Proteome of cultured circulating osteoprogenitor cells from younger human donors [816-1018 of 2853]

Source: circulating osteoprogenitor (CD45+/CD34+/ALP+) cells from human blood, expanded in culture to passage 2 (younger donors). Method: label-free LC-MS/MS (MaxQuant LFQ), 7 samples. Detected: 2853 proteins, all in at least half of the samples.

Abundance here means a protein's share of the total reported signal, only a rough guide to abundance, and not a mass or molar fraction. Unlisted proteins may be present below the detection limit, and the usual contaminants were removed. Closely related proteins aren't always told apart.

gene	description	abundance (%)
GDI1	Rab GDP dissociation inhibitor alpha	0.015
GLO1	Lactoylglutathione lyase	0.015
TUBA1C	Tubulin alpha-1C chain	0.015
MAP2K1	Dual specificity mitogen-activated protein kinase kinase 1	0.015
MACF1	Microtubule-actin cross-linking factor 1, isoforms 1/2/3/4/5	0.014
RUFY1	RUN and FYVE domain-containing protein 1	0.014
HADHB	Trifunctional enzyme subunit beta, mitochondrial	0.014
SPECC1	Cytospin-B	0.014
SSB	Lupus La protein	0.014
ILK	Scaffold protein ILK	0.014
RAB1A	Ras-related protein Rab-1A	0.014
ACLY	ATP-citrate synthase	0.014
NADK	NAD kinase	0.014
PGM2	Phosphopentomutase	0.014
ELAVL1	ELAV-like protein 1	0.014
ACAA1	3-ketoacyl-CoA thiolase, peroxisomal	0.014
RP2	Protein XRP2	0.014
HLA-DMB	HLA class II histocompatibility antigen, DM beta chain	0.014
KPNA4	Importin subunit alpha-3	0.014
PLCG2	1-phosphatidylinositol 4,5-bisphosphate phosphodiesterase gamma-2	0.014
QARS1	Glutamine--tRNA ligase	0.014
SNRPA1	U2 small nuclear ribonucleoprotein A'	0.014
RUVBL1	RuvB-like 1	0.014
SF3B3	Splicing factor 3B subunit 3	0.014
RPL28	Large ribosomal subunit protein eL28	0.014
LIMS1	LIM and senescent cell antigen-like-containing domain protein 1	0.014
RPL38	Large ribosomal subunit protein eL38	0.014
BCAP31	B-cell receptor-associated protein 31	0.014
ENOPH1	Enolase-phosphatase E1	0.014
CNN2	Calponin-2	0.014
DSTN	Destrin	0.014
FMNL1	Formin-like protein 1	0.014
HNRNPH2	Heterogeneous nuclear ribonucleoprotein H2	0.014
SEPTIN6	Septin-6	0.014
EVI2B	Protein EVI2B	0.014
NME1	Nucleoside diphosphate kinase A	0.014
SOD1	Superoxide dismutase [Cu-Zn]	0.014
SDHA	Succinate dehydrogenase [ubiquinone] flavoprotein subunit, mitochondrial	0.014
ACTL6A	Actin-like protein 6A	0.014
LRRFIP1	Leucine-rich repeat flightless-interacting protein 1	0.014
ECHS1	Enoyl-CoA hydratase, mitochondrial	0.014
ICAM1	Intercellular adhesion molecule 1	0.014
SRP68	Signal recognition particle subunit SRP68	0.014
GRHPR	Glyoxylate reductase/hydroxypyruvate reductase	0.014
CDC37	Hsp90 co-chaperone Cdc37	0.014
RPL13A	Large ribosomal subunit protein uL13	0.014
HSD17B10	3-hydroxyacyl-CoA dehydrogenase type-2	0.014
CUTA	Protein CutA	0.014
TOLLIP	Toll-interacting protein	0.014
SRI	Sorcin	0.014
RAB3GAP2	Rab3 GTPase-activating protein non-catalytic subunit	0.014
SYK	Tyrosine-protein kinase SYK	0.014
DYNLL1	Dynein light chain 1, cytoplasmic	0.013
SRSF6	Serine/arginine-rich splicing factor 6	0.013
MAT2A	S-adenosylmethionine synthase isoform type-2	0.013
SULT1A1	Sulfotransferase 1A1	0.013
SCARB2	Lysosome membrane protein 2	0.013
LILRB2	Leukocyte immunoglobulin-like receptor subfamily B member 2	0.013
PSMC3	26S proteasome regulatory subunit 6A	0.013
HSPH1	Heat shock protein 105 kDa	0.013
CAST	Calpastatin	0.013
ATG7	Ubiquitin-like modifier-activating enzyme ATG7	0.013
RMDN3	Regulator of microtubule dynamics protein 3	0.013
ERO1A	ERO1-like protein alpha	0.013
USP14	Ubiquitin carboxyl-terminal hydrolase 14	0.013
ITGAV	Integrin alpha-V	0.013
PYGB	Glycogen phosphorylase, brain form	0.013
DDX17	Probable ATP-dependent RNA helicase DDX17	0.013
TXNDC5	Thioredoxin domain-containing protein 5	0.013
RBBP7	Histone-binding protein RBBP7	0.013
ATP5PB	ATP synthase peripheral stalk subunit b, mitochondrial	0.013
ELOC	Elongin-C	0.013
LRRC47	Leucine-rich repeat-containing protein 47	0.013
CIRBP	Cold-inducible RNA-binding protein	0.013
CLPTM1	Putative lipid scramblase CLPTM1	0.013
SNRNP70	U1 small nuclear ribonucleoprotein 70 kDa	0.013
RPS27L	Ribosomal protein eS27-like	0.013
SNX5	Sorting nexin-5	0.013
ATG3	Ubiquitin-like-conjugating enzyme ATG3	0.013
FAH	Fumarylacetoacetase	0.013
OPA1	Dynamin-like GTPase OPA1, mitochondrial	0.013
PPP2CB	Serine/threonine-protein phosphatase 2A catalytic subunit beta isoform	0.013
DNPH1	5-hydroxymethyl-dUMP N-hydrolase	0.013
SMS	Spermine synthase	0.013
DAB2	Disabled homolog 2	0.013
TUBA4A	Tubulin alpha-4A chain	0.013
AP2B1	AP-2 complex subunit beta	0.013
HMGB2	High mobility group protein B2	0.013
SWAP70	Switch-associated protein 70	0.013
PYGL	Glycogen phosphorylase, liver form	0.013
DDX39A	ATP-dependent RNA helicase DDX39A	0.013
MPP1	55 kDa erythrocyte membrane protein	0.013
PLGRKT	Plasminogen receptor (KT)	0.013
SNRPA	U1 small nuclear ribonucleoprotein A	0.013
SEC23A	Protein transport protein Sec23A	0.013
ETFA	Electron transfer flavoprotein subunit alpha, mitochondrial	0.013
ESYT1	Extended synaptotagmin-1	0.013
RNASET2	Ribonuclease T2	0.013
CLIC4	Chloride intracellular channel protein 4	0.013
KHSRP	Far upstream element-binding protein 2	0.013
RPN2	Dolichyl-diphosphooligosaccharide--protein glycosyltransferase subunit 2	0.013
PACSIN2	Protein kinase C and casein kinase substrate in neurons protein 2	0.013
RAP1A	Ras-related protein Rap-1A	0.013
API5	Apoptosis inhibitor 5	0.012
C5AR1	C5a anaphylatoxin chemotactic receptor 1	0.012
FH	Fumarate hydratase, mitochondrial	0.012
SLC1A5	Neutral amino acid transporter B(0)	0.012
CNPY2	Protein canopy homolog 2	0.012
SCAMP3	Secretory carrier-associated membrane protein 3	0.012
PDHB	Pyruvate dehydrogenase E1 component subunit beta, mitochondrial	0.012
LYPLA1	Acyl-protein thioesterase 1	0.012
VDAC3	Non-selective voltage-gated ion channel VDAC3	0.012
GALE	UDP-glucose 4-epimerase	0.012
HADH	Hydroxyacyl-coenzyme A dehydrogenase, mitochondrial	0.012
STK24	Serine/threonine-protein kinase 24	0.012
SARS1	Serine--tRNA ligase, cytoplasmic	0.012
PSMD11	26S proteasome non-ATPase regulatory subunit 11	0.012
PDCD6	Programmed cell death protein 6	0.012
PSMC4	26S proteasome regulatory subunit 6B	0.012
PTPRE	Receptor-type tyrosine-protein phosphatase epsilon	0.012
HLA-DMA	HLA class II histocompatibility antigen, DM alpha chain	0.012
ATP5PD	ATP synthase peripheral stalk subunit d, mitochondrial	0.012
GLOD4	Glyoxalase domain-containing protein 4	0.012
NECAP2	Adaptin ear-binding coat-associated protein 2	0.012
PSMB9	Proteasome subunit beta type-9	0.012
GOLGA3	Golgin subfamily A member 3	0.012
EIF3A	Eukaryotic translation initiation factor 3 subunit A	0.012
AP2S1	AP-2 complex subunit sigma	0.012
SUPT16H	FACT complex subunit SPT16	0.012
SAFB	Scaffold attachment factor B1	0.012
NUP35	Nucleoporin NUP35	0.012
ARRB1	Beta-arrestin-1	0.012
APOE	Apolipoprotein E	0.012
RCN1	Reticulocalbin-1	0.012
GATD3	Glutamine amidotransferase-like class 1 domain-containing protein 3, mitochondrial	0.012
TMED9	Transmembrane emp24 domain-containing protein 9	0.012
PSMD14	26S proteasome non-ATPase regulatory subunit 14	0.012
MAP1S	Microtubule-associated protein 1S	0.012
UBE2V2	Ubiquitin-conjugating enzyme E2 variant 2	0.012
H3-7	Histone H3-7	0.012
RPL21	Large ribosomal subunit protein eL21	0.012
HCK	Tyrosine-protein kinase HCK	0.012
KPNA3	Importin subunit alpha-4	0.012
CDK5RAP3	CDK5 regulatory subunit-associated protein 3	0.012
UQCRFS1/UQCRFS1P1	Cytochrome b-c1 complex subunit Rieske, mitochondrial	0.012
TCIRG1	V-type proton ATPase 116 kDa subunit a 3	0.012
DNAJB11	DnaJ homolog subfamily B member 11	0.012
DNAJA2	DnaJ homolog subfamily A member 2	0.012
NCEH1	Neutral cholesterol ester hydrolase 1	0.012
XPO1	Exportin-1	0.012
MYO1E	Unconventional myosin-Ie	0.012
CACYBP	Calcyclin-binding protein	0.012
RPL35A	Large ribosomal subunit protein eL33	0.012
STX7	Syntaxin-7	0.012
ARL6IP1	ADP-ribosylation factor-like protein 6-interacting protein 1	0.012
TIGAR	Fructose-2,6-bisphosphatase TIGAR	0.012
ARL1	ADP-ribosylation factor-like protein 1	0.011
ETHE1	Persulfide dioxygenase ETHE1, mitochondrial	0.011
PSMC6	26S proteasome regulatory subunit 10B	0.011
OLA1	Obg-like ATPase 1	0.011
ACAT2	Acetyl-CoA acetyltransferase, cytosolic	0.011
RRBP1	Ribosome-binding protein 1	0.011
DYNLRB1	Dynein light chain roadblock-type 1	0.011
MMP9	Matrix metalloproteinase-9	0.011
STAB1	Stabilin-1	0.011
MT-CO2	Cytochrome c oxidase subunit 2	0.011
SQSTM1	Sequestosome-1	0.011
CSRP1	Cysteine and glycine-rich protein 1	0.011
DOCK8	Dedicator of cytokinesis protein 8	0.011
DNAJA1	DnaJ homolog subfamily A member 1	0.011
COMMD1	COMM domain-containing protein 1	0.011
IGF2R	Cation-independent mannose-6-phosphate receptor	0.011
PCK2	Phosphoenolpyruvate carboxykinase [GTP], mitochondrial	0.011
CYB5A	Cytochrome b5	0.011
MICAL1	[F-actin]-monooxygenase MICAL1	0.011
UBA6	Ubiquitin-like modifier-activating enzyme 6	0.011
ERLIN2	Erlin-2	0.011
ACOX3	Peroxisomal acyl-coenzyme A oxidase 3	0.011
ACTR1B	Beta-centractin	0.011
RBM8A	RNA-binding protein 8A	0.011
EIF4G1	Eukaryotic translation initiation factor 4 gamma 1	0.011
GABARAP/GABARAPL1	Gamma-aminobutyric acid receptor-associated protein	0.011
TARS1	Threonine--tRNA ligase 1, cytoplasmic	0.011
ECH1	Delta(3,5)-Delta(2,4)-dienoyl-CoA isomerase, mitochondrial	0.011
GOT2	Aspartate aminotransferase, mitochondrial	0.011
PTER	N-acetyltaurine hydrolase	0.011
FAU	Ubiquitin-like FUBI-ribosomal protein eS30 fusion protein	0.011
CLTB	Clathrin light chain B	0.011
HPRT1	Hypoxanthine-guanine phosphoribosyltransferase	0.011
CYP27A1	Sterol 26-hydroxylase, mitochondrial	0.011
TMED2	Transmembrane emp24 domain-containing protein 2	0.011
AP1G1	AP-1 complex subunit gamma-1	0.011
MCFD2	Multiple coagulation factor deficiency protein 2	0.011
GALM	Galactose mutarotase	0.011
PSMD4	26S proteasome non-ATPase regulatory subunit 4	0.011
SSRP1	FACT complex subunit SSRP1	0.011
VPS4B	Vacuolar protein sorting-associated protein 4B	0.011
CMPK1	UMP-CMP kinase	0.011
TAP1	Antigen peptide transporter 1	0.011
DARS1	Aspartate--tRNA ligase, cytoplasmic	0.011
SNRNP200	U5 small nuclear ribonucleoprotein 200 kDa helicase	0.011
WDFY1	WD repeat and FYVE domain-containing protein 1	0.011
EPHX1	Epoxide hydrolase 1	0.011